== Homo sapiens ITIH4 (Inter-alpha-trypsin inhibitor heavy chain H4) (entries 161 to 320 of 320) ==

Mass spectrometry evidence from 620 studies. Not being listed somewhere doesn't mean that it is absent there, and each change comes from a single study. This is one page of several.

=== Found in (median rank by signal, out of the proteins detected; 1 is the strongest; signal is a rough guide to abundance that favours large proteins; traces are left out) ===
- esophagus | rank 1200 of 3400 (5 studies, 480 to 1300)
- prostate | rank 1000 of 2500 (3 studies, 740 to 3300)
- tonsil | rank 1200 of 3600 (2 studies, 320 to 2100)
- placental villi (Homo sapiens with Zika virus) | rank 1200 of 3200 (1 study)
- mature scar | rank 780 of 1400 (1 study)
- Burkitt lymphoma tumor | rank 1500 of 4900 (1 study)
- oral squamous cell carcinoma tissue | rank 880 of 1700 (1 study)
- kidney | rank 1200 of 2900 (7 studies, 310 to 3000)
- interventricular septum | rank 1600 of 5400 (1 study)
- pancreas | rank 1800 of 6400 (2 studies, 1500 to 2000)
- skeletal muscle | rank 1000 of 2300 (14 studies, middle half 780 to 1300)
- upper respiratory tract swabs (Homo sapiens with Severe acute respiratory syndrome coronavirus 2) | rank 780 of 1200 (1 study)
- pelvis bone marrow | rank 1700 of 5500 (1 study)
- type 2 skeletal muscle fibers | rank 980 of 1900 (1 study)
- perirhinal cortex | rank 1600 of 4900 (1 study)
- hepatocytes | rank 1400 of 3800 (6 studies, 850 to 2200)
- placental villi | rank 1300 of 3200 (1 study)
- type 1 skeletal muscle fibers | rank 1000 of 1900 (1 study)
- pancreatic tumor epithelium | rank 1400 of 3200 (1 study)
- blood neutrophils | rank 1400 of 3100 (3 studies, 340 to 2000)
- vertebra bone marrow | rank 1800 of 5400 (1 study)
- skeletal muscle fibers | rank 1200 of 2200 (3 studies, 860 to 1400)
- epithelium overlying fibroblastic foci | rank 1300 of 2500 (1 study)
- amnion | rank 1200 of 2100 (1 study)
- spleen | rank 1500 of 3200 (1 study)
- jejunal mucosa | rank 2100 of 6400 (1 study)
- lung alveoli | rank 1100 of 1700 (1 study)
- ileum | rank 1600 of 3500 (1 study)
- occipital cortex | rank 1800 of 3800 (1 study)
- white matter | rank 2100 of 5200 (2 studies, 1800 to 2500)
- olfactory bulb | rank 1800 of 3300 (1 study)
- high-grade glioma | rank 2100 of 4600 (1 study)
- cerebellum | rank 1900 of 3800 (2 studies, 1800 to 2100)
- memory T cells | rank 2300 of 5500 (1 study)
- meningioma | rank 1500 of 2100 (1 study)
- frontal cortex | rank 1900 of 3700 (3 studies, 1100 to 2900)
- honeycomb cyst airway | rank 1900 of 3500 (1 study)
- substantia nigra | rank 2300 of 5000 (2 studies, 2100 to 2500)
- temporal cortex | rank 2400 of 5300 (1 study)
- temporal lobe | rank 2100 of 3800 (1 study)
- dental plaque (microbial community with Homo sapiens) | rank 1700 of 2500 (1 study)
- parietal cortex | rank 2100 of 3700 (1 study)
- colorectal adenoma | rank 2500 of 5200 (2 studies, 1700 to 3400)
- intermediate monocytes | rank 2300 of 4100 (1 study)
- hepatocyte spheroids | rank 2000 of 3200 (3 studies, 330 to 2100)
- pancreatic islets | rank 2600 of 5200 (2 studies, 790 to 4400)
- cerebral cortex | rank 2800 of 5600 (3 studies, 2200 to 3200)
- exocrine pancreas | rank 3100 of 6700 (1 study)
- neutrophils | rank 2900 of 5000 (1 study)
- endometrium | rank 2600 of 4000 (1 study)
- brainstem | rank 2600 of 4000 (1 study)
- Ewing sarcoma xenograft tumors (Homo sapiens with Mus musculus) | rank 3500 of 5600 (1 study)
- hippocampus | rank 3200 of 4800 (1 study)
- CA1 region of hippocampus | rank 3600 of 5300 (1 study)
- prefrontal cortex | rank 5300 of 8500 (1 study)

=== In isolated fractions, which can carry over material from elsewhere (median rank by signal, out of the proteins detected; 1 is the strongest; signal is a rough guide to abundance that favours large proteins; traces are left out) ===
- blood serum, pH 11 aqueous phase fraction | rank 2 of 180 (1 study)
- blood, depleted of abundant proteins | rank 12 of 710 (1 study)
- wound fluid, peptides below 30 kDa | rank 6 of 110 (1 study)
- amniotic fluid, depleted of abundant proteins (Homo sapiens with Human cytomegalovirus) | rank 23 of 960 (1 study)
- blood serum, peptide fraction | rank 10 of 140 (1 study)
- blood plasma, depleted of abundant proteins (Homo sapiens with Salmonella enterica) | rank 16 of 350 (1 study)
- blood plasma, depleted of abundant proteins | rank 18 of 460 (40 studies, middle half 15 to 25)
- blood serum, depleted of abundant proteins | rank 20 of 430 (20 studies, middle half 17 to 27)
- wound fluid, peptide fraction (<30 kDa filtrate) | rank 31 of 840 (1 study)
- blood serum, pH 11 detergent phase fraction | rank 14 of 160 (1 study)
- ascites, depleted of abundant proteins | rank 23 of 420 (1 study)
- aortic valve, extracellular vesicles | rank 38 of 900 (1 study)
- hemodialysis filter membrane eluate, eluate | rank 43 of 1000 (1 study)
- leukocyte- and platelet-rich fibrin, culture medium | rank 40 of 900 (1 study)
- blood plasma, bead-enriched proteins | rank 22 of 240 (1 study)
- pericardial fluid, depleted of abundant proteins | rank 29 of 380 (1 study)
- cerebrospinal fluid, depleted of abundant proteins | rank 41 of 750 (3 studies, 34 to 60)
- synovial fluid, depleted of abundant proteins | rank 28 of 350 (1 study)
- blood serum, extracellular vesicles | rank 38 of 580 (2 studies, 33 to 43)
- blood serum, extracellular vesicles (Homo sapiens with Mycobacterium tuberculosis) | rank 36 of 390 (1 study)
- blood plasma, perchloric acid-soluble fraction | rank 48 of 660 (1 study)
- vitreous humor, depleted of abundant proteins | rank 29 of 210 (1 study)
- urine, light chain extract | rank 26 of 160 (1 study)
- blood plasma, extracellular vesicles (Homo sapiens with Leishmania infantum) | rank 36 of 300 (1 study)
- blood serum, pH 7 aqueous phase fraction | rank 29 of 170 (1 study)
- platelets, secretome | rank 110 of 1900 (1 study)
- ascites, soluble fraction | rank 50 of 380 (1 study)
- blood plasma, extracellular vesicles | rank 73 of 810 (15 studies, middle half 44 to 140)
- ascites, extracellular vesicles | rank 110 of 1600 (2 studies, 79 to 130)
- cerebrospinal fluid, extracellular vesicles | rank 96 of 1300 (1 study)
- aortic valve, core matrisome extract | rank 78 of 740 (1 study)
- cerebrospinal fluid, bead-enriched fraction | rank 86 of 880 (1 study)
- bronchoalveolar lavage fluid, depleted of abundant proteins | rank 110 of 1200 (2 studies, 61 to 160)
- breast milk, milk serum | rank 47 of 200 (1 study)
- carotid atherosclerotic plaque, extracellular vesicles | rank 110 of 980 (2 studies, 88 to 130)
- skin, cellular extract | rank 130 of 1500 (1 study)
- aqueous humor, depleted of abundant proteins | rank 95 of 530 (1 study)
- blood plasma, extracellular vesicles (Mus musculus with Homo sapiens with Plasmodium vivax) | rank 73 of 250 (1 study)
- urine, extracellular vesicles | rank 150 of 800 (9 studies, middle half 33 to 200)
- atherosclerotic plaque, culture medium | rank 120 of 470 (1 study)
- aorta, heparin cation exchange peak | rank 260 of 1900 (1 study)
- primary hepatocytes, culture medium | rank 200 of 870 (1 study)
- retina, RIPA buffer extract | rank 460 of 4600 (1 study)
- amniotic fluid, extracellular vesicles | rank 400 of 3400 (3 studies, 190 to 440)
- aorta, anion exchange late peak | rank 260 of 1200 (1 study)
- placenta, extracellular matrix | rank 270 of 1100 (1 study)
- aorta, whole extract | rank 290 of 1200 (1 study)
- aorta, anion exchange early peak | rank 300 of 1200 (1 study)
- angular gyrus, sarkosyl-insoluble fraction | rank 560 of 4000 (1 study)
- liver, microsomes | rank 660 of 3800 (1 study)
- lung, soluble fraction | rank 630 of 2300 (1 study)
- breast adipose tissue, extracellular vesicles | rank 640 of 2300 (1 study)
- retina, lysis buffer extract | rank 940 of 4400 (1 study)
- hippocampus, RIPA buffer extract | rank 1200 of 4200 (1 study)

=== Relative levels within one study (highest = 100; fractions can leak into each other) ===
- hepatocytes 100, Kupffer cells 8
- white adipose tissue 100, adipocytes 30, stromal vascular fraction 11
- fractions of blood plasma: depleted of abundant proteins 100, whole 94, extracellular vesicles 48
- blood plasma 100, dermal interstitial fluid 81, red blood cells 1

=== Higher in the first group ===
- term vs second trimester gestation, in extracellular vesicles isolated from human amniotic fluid: 2.1x (n=6)
- Crohn's disease affected area vs control, in ascending colon biopsies from pediatric patients: 3.1x (n=32)
- severe vs mild COVID-19, in extracellular vesicles isolated from human blood plasma: 1.8x (n=8)
- gastric carcinoma after surgery vs healthy controls, in low molecular weight protein fraction of human serum: 1.5x (n=13)
- 1% blood spike-in vs no blood, in cerebrospinal fluid from human donors: 2.6x (n=4)
- subarachnoid hemorrhage vs control, in cerebrospinal fluid from human patients: 2.4x (n=4)
- colorectal cancer vs adenoma, in colorectal carcinoma tissue vs colorectal adenoma tissue: 1.6x (n=30)
- Alzheimer's disease (Braak 4-6) vs non-demented controls (Braak 0-3), in frontal cortex tissue homogenates from human donors: 1.5x (n=30)
- serum-free substitute vs fetal bovine serum at seeding, 3 weeks culture, in 3D spheroids of primary human hepatocytes: 1.5x (n=4)
- aneurysm tissue without thrombus vs control aorta, in infrarenal abdominal aorta tissue from human adults: 3.5x (n=5)
- large cell neuroendocrine carcinoma vs adenocarcinoma, in early-stage non-small cell lung cancer tumours: 1.7x (n=10)
- pancreatic ductal adenocarcinoma vs normal, in formalin-fixed paraffin-embedded pancreas tissue from people: 4.7x (n=9)
- 2 days after wounding vs 1 day after wounding, in full-thickness skin biopsies from leg wounds of healthy older adults: 1.4x (n=14)
- 7 days after wounding vs 1 day after wounding, in full-thickness skin biopsies from leg wounds of healthy older adults: 1.6x (n=14)
- semantic dementia vs non-demented controls, in laser-microdissected grey matter of temporal cortex from human post-mortem brain: 1.6x (n=22)
- early-onset Alzheimer's disease vs age-matched cognitively unimpaired younger controls, in post-mortem middle temporal lobe grey matter from human donors: 1.6x (n=11)
- CKD stage 5 vs CKD stage 1, in urine of adult people: 2.4x (n=9)
- recipients 4 weeks after transplantation vs donors before transplantation, in urine of people in living kidney transplantation: 4.3x (n=23)
- recipients 1 year after transplantation vs donors before transplantation, in urine of people in living kidney transplantation: 1.8x (n=4)
- reconditioning with whole blood vs decellularized, in tissue-engineered human veins: 3.7x (n=15)
- proliferative diabetic retinopathy vs age-related macular degeneration, in vitreous humor of patients undergoing vitrectomy, depleted of abundant proteins: 1.6x (n=3)

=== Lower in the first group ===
- adrenocortical tumour vs normal adrenal tissue, in adrenal gland tissue from children: 2x (n=32)
- triple-negative breast tumor vs matched adjacent non-tumor tissue, in surgically resected breast tissue from patients with triple-negative breast cancer: 4x (n=9)
- primary colorectal carcinoma vs normal adjacent mucosa, in colon tissue of patients with metastatic colorectal cancer: 2.5x (n=4)
- colorectal cancer tumor vs adjacent normal tissue, in colon tissue from colorectal cancer patients: 1.6x (n=45)
- eosinophilic esophagitis vs healthy control, in esophageal epithelial biopsies from adults: 2.2x (n=10)
- neoplastic parenchyma vs histologically healthy acinar parenchyma, in microdissected parenchymal regions of pancreas from pancreatic ductal adenocarcinoma patients: 1.7x (n=9)
- lung adenocarcinoma vs matched adjacent normal lung, in surgically resected lung tissue from lung adenocarcinoma patients: 2.7x (n=22)
- lung tumor vs normal tumor-adjacent tissue, in lung tissue of non-small cell lung cancer patients: 1.8x (n=25)
- formalin-fixed paraffin-embedded vs fresh frozen preservation, in WHO grade I meningioma tumour tissue from patients: 1.6x (n=8)
- psoriatic lesional skin vs healthy skin, in skin biopsies of human volunteers and psoriasis patients: 3.1x (n=5)
- lesional vs normally looking skin of psoriasis patients, in skin biopsies of human volunteers and psoriasis patients: 1.7x (n=5)
- abrocitinib 4 weeks vs before treatment, lesional skin, in skin tape strips from adults with moderate-to-severe atopic dermatitis, abrocitinib arm: 3x (n=11)

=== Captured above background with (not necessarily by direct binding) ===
- probe-labelled vs no-probe control, in normal tumor-adjacent tissue, in normal tumor-adjacent lung tissue of non-small cell lung cancer patients: 2.6x (n=10)

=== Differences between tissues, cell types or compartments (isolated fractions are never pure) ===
- primary adipocytes vs stromal vascular fraction, in Homo sapiens: 2.1x higher (n=7)
- EV-rich SEC fraction vs bulk protein SEC fraction, in Homo sapiens ascites: 4.9x lower (n=12)
- IgA1 immune complex fraction vs monomeric IgA1 fraction, in Homo sapiens blood serum: 7.6x higher (n=11)
- density fraction 4 (endo-lysosomal-enriched EVs) vs fraction 1 (plasma membrane-enriched EVs), in extracellular vesicles isolated by density gradient from postmortem brain tissue of individuals with Alzheimer's disease: 1.5x lower (n=8)
- fibroblastic foci vs IPF alveoli, in laser-capture microdissected formalin-fixed lung tissue from humans: 2.7x higher (n=12)
- hepatic stellate cells vs hepatocytes, in Homo sapiens: quantified only in Hepatocytes (n=3)
- liver sinusoidal endothelial cells vs hepatocytes, in Homo sapiens: quantified only in Hepatocytes (n=3)
- stroma vs tumor epithelium, in Homo sapiens: 8.6x higher (n=15)
- red blood cells vs dermal interstitial fluid, in Homo sapiens: 370x lower (n=5)
- skull vs pelvis, in Homo sapiens: 1.5x higher (n=15)
- subacromial bursa vs supraspinatus tendon, in Homo sapiens: 2.3x lower (n=7)
- synovial fluid vs blood plasma, in Homo sapiens: 1.6x lower (n=9)
- whole adipose tissue vs stromal vascular fraction, in Homo sapiens: 9.2x higher (n=7)